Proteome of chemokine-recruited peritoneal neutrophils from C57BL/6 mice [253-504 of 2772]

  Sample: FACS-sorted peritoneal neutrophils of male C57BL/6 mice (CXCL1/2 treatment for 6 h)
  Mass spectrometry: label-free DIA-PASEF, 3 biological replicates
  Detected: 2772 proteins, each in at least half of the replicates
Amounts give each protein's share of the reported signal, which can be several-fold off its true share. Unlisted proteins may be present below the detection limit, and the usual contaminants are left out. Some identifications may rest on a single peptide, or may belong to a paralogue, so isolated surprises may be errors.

| Gene name | Protein | Share (ppm) |
| --- | --- | --- |
| Alox15 | Polyunsaturated fatty acid lipoxygenase ALOX15 | 630 |
| Ptbp3 | Polypyrimidine tract-binding protein 3 | 630 |
| Nherf1 | Na(+)/H(+) exchange regulatory cofactor NHE-RF1 | 630 |
| Clta | Clathrin light chain A | 620 |
| Slc25a3 | Solute carrier family 25 member 3 | 620 |
| Tpp1 | Tripeptidyl-peptidase 1 | 620 |
| Uba1 | Ubiquitin-like modifier-activating enzyme 1 | 610 |
| Mcu | Calcium uniporter protein, mitochondrial | 610 |
| Scp2 | Sterol carrier protein 2 | 610 |
| Vcl | Vinculin | 610 |
| Slc25a5 | ADP/ATP translocase 2 | 610 |
| Tmpo | Lamina-associated polypeptide 2, isoforms beta/delta/epsilon/gamma | 600 |
| Ehd1 | EH domain-containing protein 1 | 600 |
| Mapk14 | Mitogen-activated protein kinase 14 | 600 |
| Rps11 | Small ribosomal subunit protein uS17 | 600 |
| Limd2 | LIM domain-containing protein 2 | 600 |
| Stk4 | Serine/threonine-protein kinase 4 | 600 |
| Ctsd | Cathepsin D | 600 |
| Ezr | Ezrin | 600 |
| Pgp | Glycerol-3-phosphate phosphatase | 590 |
| Sarnp | SAP domain-containing ribonucleoprotein | 590 |
| Cyba | Cytochrome b-245 light chain | 590 |
| Rps9 | Small ribosomal subunit protein uS4 | 590 |
| Psma4 | Proteasome subunit alpha type-4 | 590 |
| Khdrbs1 | KH domain-containing, RNA-binding, signal transduction-associated protein 1 | 590 |
| Idh1 | Isocitrate dehydrogenase [NADP] cytoplasmic | 590 |
| Rab11b | Ras-related protein Rab-11B | 580 |
| Pa2g4 | Proliferation-associated protein 2G4 | 580 |
| Cyc1 | Cytochrome c1, heme protein, mitochondrial | 580 |
| Fermt3 | Fermitin family homolog 3 | 580 |
| Sfpq | Splicing factor, proline- and glutamine-rich | 570 |
| Tpm1 | Tropomyosin alpha-1 chain | 570 |
| Lgals1 | Galectin-1 | 570 |
| Paics | Bifunctional phosphoribosylaminoimidazole carboxylase/phosphoribosylaminoimidazole succinocarboxamide synthetase | 570 |
| Zyx | Zyxin | 570 |
| Septin5 | Septin-5 | 570 |
| Arf3/Arf1 | ADP-ribosylation factor 3 | 570 |
| Etfdh | Electron transfer flavoprotein-ubiquinone oxidoreductase, mitochondrial | 570 |
| Rpl22 | Large ribosomal subunit protein eL22 | 560 |
| Rps27 | Small ribosomal subunit protein eS27 | 560 |
| Khsrp | Far upstream element-binding protein 2 | 560 |
| Psmd6 | 26S proteasome non-ATPase regulatory subunit 6 | 560 |
| Cltc | Clathrin heavy chain 1 | 560 |
| Lmna | Prelamin-A/C | 560 |
| Itih2 | Inter-alpha-trypsin inhibitor heavy chain H2 | 560 |
| Sec61a1 | Protein transport protein Sec61 subunit alpha isoform 1 | 560 |
| Dbnl | Drebrin-like protein | 560 |
| Tmed10 | Transmembrane emp24 domain-containing protein 10 | 560 |
| Arpc3 | Actin-related protein 2/3 complex subunit 3 | 550 |
| Gyg1 | Glycogenin-1 | 550 |
| Rps3 | Small ribosomal subunit protein uS3 | 550 |
| Cyrib | CYFIP-related Rac1 interactor B | 550 |
| Vat1 | Synaptic vesicle membrane protein VAT-1 homolog | 550 |
| Cstdc4 | Cystatin domain containing 4 | 540 |
| Rpl11 | Large ribosomal subunit protein uL5 | 540 |
| Ptgr1 | Prostaglandin reductase 1 | 540 |
| Mcemp1 | Mast cell-expressed membrane protein 1 | 530 |
| Pxn | Paxillin | 530 |
| Arhgap45 | Rho GTPase-activating protein 45 | 520 |
| Ddx39a | ATP-dependent RNA helicase DDX39A | 520 |
| Eif6 | Eukaryotic translation initiation factor 6 | 520 |
| Fcer1g | High affinity immunoglobulin epsilon receptor subunit gamma | 520 |
| Hnrnpl | Heterogeneous nuclear ribonucleoprotein L | 520 |
| Glud1 | Glutamate dehydrogenase 1, mitochondrial | 520 |
| Stmn1 | Stathmin | 510 |
| Mif | Macrophage migration inhibitory factor | 510 |
| Cast | Calpastatin | 510 |
| Niban1 | Protein Niban 1 | 510 |
| Abracl | Costars family protein ABRACL | 510 |
| Lrrc59 | Leucine-rich repeat-containing protein 59 | 510 |
| Nhlrc2 | NHL repeat-containing protein 2 | 500 |
| Rpl5 | Large ribosomal subunit protein uL18 | 500 |
| Celf2 | CUGBP Elav-like family member 2 | 500 |
| Ptma | Prothymosin alpha | 500 |
| Plin3 | Perilipin-3 | 490 |
| Pdia4 | Protein disulfide-isomerase A4 | 490 |
| Mtco2 | Cytochrome c oxidase subunit 2 | 490 |
| Lasp1 | LIM and SH3 domain protein 1 | 490 |
| Rps19 | Small ribosomal subunit protein eS19 | 490 |
| Sqor | Sulfide:quinone oxidoreductase, mitochondrial | 490 |
| Rbbp7 | Histone-binding protein RBBP7 | 490 |
| Hnrnpf | Heterogeneous nuclear ribonucleoprotein F | 490 |
| Cct6a | T-complex protein 1 subunit zeta | 490 |
| Pycard | Apoptosis-associated speck-like protein containing a CARD | 490 |
| Pcnp | PEST proteolytic signal-containing nuclear protein | 490 |
| Rpl6 | Large ribosomal subunit protein eL6 | 490 |
| Rab1b | Ras-related protein Rab-1B | 490 |
| Ube2l3 | Ubiquitin-conjugating enzyme E2 L3 | 480 |
| Rab27a | Ras-related protein Rab-27A | 480 |
| Rps6 | Small ribosomal subunit protein eS6 | 480 |
| Ruvbl2 | RuvB-like 2 | 480 |
| Rps18 | Small ribosomal subunit protein uS13 | 480 |
| Hnrnpr | Heterogeneous nuclear ribonucleoprotein Q | 480 |
| Capg | Macrophage-capping protein | 480 |
| Arrb2 | Beta-arrestin-2 | 480 |
| Uap1l1 | UDP-N-acetylhexosamine pyrophosphorylase-like protein 1 | 480 |
| Atp6v0d1 | V-type proton ATPase subunit d 1 | 470 |
| Acaa2 | 3-ketoacyl-CoA thiolase, mitochondrial | 470 |
| Itih4 | Inter alpha-trypsin inhibitor, heavy chain 4 | 470 |
| Phgdh | D-3-phosphoglycerate dehydrogenase | 470 |
| Srsf7 | Serine/arginine-rich splicing factor 7 | 470 |
| Gda | Guanine deaminase | 470 |
| Cmpk1 | UMP-CMP kinase | 470 |
| Itgb2l | Integrin beta-2-like protein | 470 |
| Arcn1 | Coatomer subunit delta | 470 |
| Pstpip1 | Proline-serine-threonine phosphatase-interacting protein 1 | 470 |
| Hnrnpc | Heterogeneous nuclear ribonucleoproteins C1/C2 | 470 |
| Mgst1 | Microsomal glutathione S-transferase 1 | 470 |
| Rpl23a | Large ribosomal subunit protein uL23 | 470 |
| Cbx3 | Chromobox protein homolog 3 | 470 |
| Flot2 | Flotillin-2 | 460 |
| Me2 | NAD-dependent malic enzyme, mitochondrial | 460 |
| Psma6 | Proteasome subunit alpha type-6 | 460 |
| Hectd4 | HECT domain E3 ubiquitin protein ligase 4 | 460 |
| Ca2 | Carbonic anhydrase 2 | 460 |
| F5 | Coagulation factor V | 460 |
| Sh3kbp1 | SH3 domain-containing kinase-binding protein 1 | 460 |
| Crispld2 | Cysteine-rich secretory protein LCCL domain-containing 2 | 460 |
| Nme2 | Nucleoside diphosphate kinase B | 460 |
| Suclg1 | Succinate--CoA ligase [ADP/GDP-forming] subunit alpha, mitochondrial | 460 |
| Psma3 | Proteasome subunit alpha type-3 | 460 |
| Retnlg | Resistin-like gamma | 460 |
| Rps12 | Small ribosomal subunit protein eS12 | 460 |
| Dhrs1 | Dehydrogenase/reductase SDR family member 1 | 460 |
| Dek | Protein DEK | 460 |
| Lyn | Tyrosine-protein kinase Lyn | 460 |
| B2m | Beta-2-microglobulin | 460 |
| Ddx3x | ATP-dependent RNA helicase DDX3X | 460 |
| Hexa | Beta-hexosaminidase subunit alpha | 460 |
| Mob1b/Mob1a | MOB kinase activator 1B | 460 |
| Tcp1 | T-complex protein 1 subunit alpha | 460 |
| Rgs19 | Regulator of G-protein signaling 19 | 450 |
| Park7 | Parkinson disease protein 7 homolog | 450 |
| Atp2a3 | Sarcoplasmic/endoplasmic reticulum calcium ATPase 3 | 450 |
| Atp1a1 | Sodium/potassium-transporting ATPase subunit alpha-1 | 450 |
| Ero1a | ERO1-like protein alpha | 450 |
| Hnrnpul1 | Heterogeneous nuclear ribonucleoprotein U-like protein 1 | 450 |
| Ptges3 | Prostaglandin E synthase 3 | 450 |
| Slc2a3 | Solute carrier family 2, facilitated glucose transporter member 3 | 450 |
| Rack1 | Small ribosomal subunit protein RACK1 | 450 |
| Sptbn1 | Spectrin beta chain, non-erythrocytic 1 | 450 |
| Vdac2 | Non-selective voltage-gated ion channel VDAC2 | 450 |
| Idh2 | Isocitrate dehydrogenase [NADP], mitochondrial | 450 |
| Tecr | Very-long-chain enoyl-CoA reductase | 450 |
| Atp5f1c | ATP synthase F(1) complex subunit gamma, mitochondrial | 440 |
| Syne1 | Nesprin-1 | 440 |
| Arhgef1 | Rho guanine nucleotide exchange factor 1 | 440 |
| Sp100 | Nuclear autoantigen Sp-100 | 440 |
| Rab10 | Ras-related protein Rab-10 | 440 |
| Sptan1 | Spectrin alpha chain, non-erythrocytic 1 | 440 |
| Eif5a | Eukaryotic translation initiation factor 5A-1 | 440 |
| Hspe1 | 10 kDa heat shock protein, mitochondrial | 440 |
| Vasp | Vasodilator-stimulated phosphoprotein | 440 |
| Sf3b2 | Splicing factor 3B subunit 2 | 440 |
| Cox6a1 | Cytochrome c oxidase subunit 6A1, mitochondrial | 440 |
| Prkcsh | Glucosidase 2 subunit beta | 440 |
| Uso1 | General vesicular transport factor p115 | 430 |
| Coro1b | Coronin-1B | 430 |
| Fbl | rRNA 2'-O-methyltransferase fibrillarin | 430 |
| Myo1f | Unconventional myosin-If | 430 |
| Pabpc1 | Polyadenylate-binding protein 1 | 430 |
| Ppp4r3b | Serine/threonine-protein phosphatase 4 regulatory subunit 3B | 420 |
| Pram1 | PML-RARA-regulated adapter molecule 1 | 420 |
| Sgpl1 | Sphingosine-1-phosphate lyase 1 | 420 |
| Kif15 | Kinesin-like protein KIF15 | 420 |
| Vps29 | Vacuolar protein sorting-associated protein 29 | 420 |
| Impa1 | Inositol monophosphatase 1 | 420 |
| Hbat1 | Alpha-globin | 420 |
| Txnrd1 | Thioredoxin reductase 1, cytoplasmic | 420 |
| Ganab | Neutral alpha-glucosidase AB | 410 |
| Ranbp1 | Ran-specific GTPase-activating protein | 410 |
| Nolc1 | Nucleolar and coiled-body phosphoprotein 1 | 410 |
| Rnh1 | Ribonuclease inhibitor | 410 |
| Adss1 | Adenylosuccinate synthetase isozyme 1 | 410 |
| Akr1b1 | Aldo-keto reductase family 1 member B1 | 410 |
| Vdac3 | Non-selective voltage-gated ion channel VDAC3 | 410 |
| Kars1 | Lysine--tRNA ligase | 410 |
| Rbbp4 | Histone-binding protein RBBP4 | 410 |
| Gsdme | Gasdermin-E | 410 |
| Stxbp2 | Syntaxin-binding protein 2 | 410 |
| Canx | Calnexin | 410 |
| Prg2 | Bone marrow proteoglycan | 410 |
| Atp6v1a | V-type proton ATPase catalytic subunit A | 410 |
| Psmc1 | 26S proteasome regulatory subunit 4 | 400 |
| Ppp1r12a | Protein phosphatase 1 regulatory subunit 12A | 400 |
| Uqcrc1 | Cytochrome b-c1 complex subunit 1, mitochondrial | 400 |
| Dync1h1 | Cytoplasmic dynein 1 heavy chain 1 | 400 |
| Pitpnb | Phosphatidylinositol transfer protein beta isoform | 400 |
| Rps16 | Small ribosomal subunit protein uS9 | 400 |
| Lamp1 | Lysosome-associated membrane glycoprotein 1 | 400 |
| Rbm3 | RNA-binding protein 3 | 400 |
| Add1 | Alpha-adducin | 400 |
| Capza2 | F-actin-capping protein subunit alpha-2 | 400 |
| Ctsb | Cathepsin B | 400 |
| Prex1 | Phosphatidylinositol 3,4,5-trisphosphate-dependent Rac exchanger 1 protein | 390 |
| Glrx | Glutaredoxin-1 | 390 |
| Ppp6c | Serine/threonine-protein phosphatase 6 catalytic subunit | 390 |
| Des | Desmin | 390 |
| Cdc37 | Hsp90 co-chaperone Cdc37 | 390 |
| Rps6ka1 | Ribosomal protein S6 kinase alpha-1 | 390 |
| Apoe | Apolipoprotein E | 390 |
| Ugp2 | UTP--glucose-1-phosphate uridylyltransferase | 390 |
| Dync1li1 | Cytoplasmic dynein 1 light intermediate chain 1 | 390 |
| Nans | N-acetylneuraminate-9-phosphate synthase | 390 |
| Rbm39 | RNA-binding protein 39 | 390 |
| Trip11 | Thyroid hormone receptor interactor 11 | 390 |
| Sf1 | Splicing factor 1 | 390 |
| Sri | Sorcin | 390 |
| Tmsb10 | Thymosin beta-10 | 390 |
| Trim25 | E3 ubiquitin/ISG15 ligase TRIM25 | 380 |
| Elavl1 | ELAV-like protein 1 | 380 |
| Crlf3 | Cytokine receptor-like factor 3 | 380 |
| Slfn5 | Schlafen family member 5 | 380 |
| Anxa6 | Annexin A6 | 380 |
| Csrp1 | Cysteine and glycine-rich protein 1 | 380 |
| Copb1 | Coatomer subunit beta | 380 |
| Plec | Plectin | 380 |
| Rpn1 | Dolichyl-diphosphooligosaccharide--protein glycosyltransferase subunit 1 | 380 |
| Gfus | GDP-L-fucose synthase | 380 |
| Nutf2 | Nuclear transport factor 2 | 380 |
| Gmps | GMP synthase [glutamine-hydrolyzing] | 380 |
| Psma1 | Proteasome subunit alpha type-1 | 380 |
| Hp | Haptoglobin | 380 |
| Aco2 | Aconitate hydratase, mitochondrial | 380 |
| Atp6v1e1 | V-type proton ATPase subunit E 1 | 370 |
| Vamp8 | Vesicle-associated membrane protein 8 | 370 |
| Ap1m1 | AP-1 complex subunit mu-1 | 370 |
| Dtymk | Thymidylate kinase | 370 |
| Prkcd | Protein kinase C delta type | 370 |
| Rsu1 | Ras suppressor protein 1 | 370 |
| Calu | Calumenin | 370 |
| Rps25 | Small ribosomal subunit protein eS25 | 370 |
| Purb | Transcriptional regulator protein Pur-beta | 370 |
| Pdcd10 | Programmed cell death protein 10 | 370 |
| Ddx19a | ATP-dependent RNA helicase DDX19A | 370 |
| Hk2 | Hexokinase-2 | 370 |
| Vapa | Vesicle-associated membrane protein-associated protein A | 370 |
| Atg3 | Ubiquitin-like-conjugating enzyme ATG3 | 370 |
| Rpl26 | Large ribosomal subunit protein uL24 | 370 |
| Mapre1 | Microtubule-associated protein RP/EB family member 1 | 370 |
| Rab44 | Ras-related protein Rab-44 | 360 |
| Nudc | Nuclear migration protein nudC | 360 |
| Diaph1 | Protein diaphanous homolog 1 | 360 |
| Rpl10a | Large ribosomal subunit protein uL1 | 360 |
| Vav1 | Proto-oncogene vav | 360 |
| Cndp2 | Cytosolic non-specific dipeptidase | 360 |
| Dctn1 | Dynactin subunit 1 | 360 |
| Acadl | Long-chain specific acyl-CoA dehydrogenase, mitochondrial | 360 |
| Luc7l2 | Putative RNA-binding protein Luc7-like 2 | 360 |
| Lzic | Protein LZIC | 360 |
| H2-D1 | H-2 class I histocompatibility antigen, D-B alpha chain | 360 |
| Cand1 | Cullin-associated NEDD8-dissociated protein 1 | 360 |